Glycine max 60S ribosomal protein L12 (LOC100792317)

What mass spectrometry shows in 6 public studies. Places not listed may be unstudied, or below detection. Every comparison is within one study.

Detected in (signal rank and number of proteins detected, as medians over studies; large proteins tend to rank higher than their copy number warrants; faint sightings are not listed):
alternative protein food [rank 580 of 4300 (1 study)]
leaf [rank 1200 of 4500 (2 studies, 650 to 1800)]
root [rank 1900 of 5500 (1 study)]
seed [rank 1600 of 3500 (1 study)]
radicle [rank 1600 of 3100 (1 study)]

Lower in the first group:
roots including hypocotyl of 4-day-old soybean seedlings, cultivar Enrei | flooding (2 days) vs non-flooded, in wild type | 1.8× (n=3)